Title: PI4K2A – Phosphoglycerate mutase, Canis lupus

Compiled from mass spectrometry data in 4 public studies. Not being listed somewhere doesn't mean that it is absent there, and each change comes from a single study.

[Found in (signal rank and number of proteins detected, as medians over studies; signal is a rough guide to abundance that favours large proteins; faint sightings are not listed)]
* cerebrospinal fluid; #240 of 1000 (1 study)
* endothelial colony-forming cells; #3700 of 7200 (1 study)

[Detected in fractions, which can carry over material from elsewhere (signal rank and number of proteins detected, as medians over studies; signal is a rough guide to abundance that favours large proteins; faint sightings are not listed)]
* cerebrospinal fluid, extracellular vesicles; #190 of 1300 (1 study)
* dog uterine stromal cells, extracellular vesicles; #530 of 2200 (1 study)

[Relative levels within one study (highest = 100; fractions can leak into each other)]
* fractions of cerebrospinal fluid: extracellular vesicles 100, whole 52, depleted of abundant proteins 24, SEC fraction 4 23, down to SEC fraction 5 17

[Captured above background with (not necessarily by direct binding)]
* anti-GFP pull-downs from MDCK-C7 cells expressing tagged human claudins or GFP | claudin 18.2 pull-down vs GFP alone | 2.2-fold (n=4)

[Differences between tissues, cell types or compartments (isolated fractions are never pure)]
* pooled cerebrospinal fluid from dogs | SEC fraction 3 (EV-enriched) vs intact CSF | 2-fold higher (n=3)
* pooled cerebrospinal fluid from dogs | SEC fraction 3 vs SEC fraction 4 | 3.1-fold higher (n=3)
* pooled cerebrospinal fluid from dogs | SEC fraction 3 vs SEC fraction 5 | 5-fold higher (n=3)